# Elongation factor 1-delta (eef1d.L) in Xenopus laevis

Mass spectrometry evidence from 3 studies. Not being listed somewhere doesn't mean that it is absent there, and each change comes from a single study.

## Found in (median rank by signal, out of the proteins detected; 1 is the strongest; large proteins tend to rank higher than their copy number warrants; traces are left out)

* oocytes; #580 of 5100 (1 study)
* D11 blastomere; #280 of 430 (1 study)

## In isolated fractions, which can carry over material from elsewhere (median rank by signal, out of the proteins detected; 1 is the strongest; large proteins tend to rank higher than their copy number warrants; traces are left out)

* egg extract, sucrose gradient fraction; #100 of 2000 (1 study)
* D11 blastomere, aspirated subcellular portion; #320 of 1200 (1 study)